Distal small intestine luminal lipid metabolites in mice after 24 h oral amoxicillin

Luminal contents of the distal small intestine (ileum) were collected from C57BL/6 mice given amoxicillin or vehicle in drinking water for 24 hours. Amoxicillin, a penicillin-class antibiotic, reduces bacterial abundance along the gut. The ileum is where most bile acids are reabsorbed and where bacterial density begins to rise.

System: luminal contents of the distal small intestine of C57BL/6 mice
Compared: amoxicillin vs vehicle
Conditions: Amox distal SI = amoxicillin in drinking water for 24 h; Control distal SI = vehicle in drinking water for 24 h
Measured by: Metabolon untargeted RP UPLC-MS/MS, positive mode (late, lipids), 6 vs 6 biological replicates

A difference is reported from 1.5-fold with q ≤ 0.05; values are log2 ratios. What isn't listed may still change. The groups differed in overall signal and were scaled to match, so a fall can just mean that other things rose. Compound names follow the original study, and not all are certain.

Of 219 compounds tested, 1 was higher and none lower in “Amox distal SI” than in “Control distal SI”.

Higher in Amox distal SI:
D-Urobilin — +3.3, 6/6 agree

D-urobilin rises; it arises from bacterial reduction of bilirubin followed by oxidation.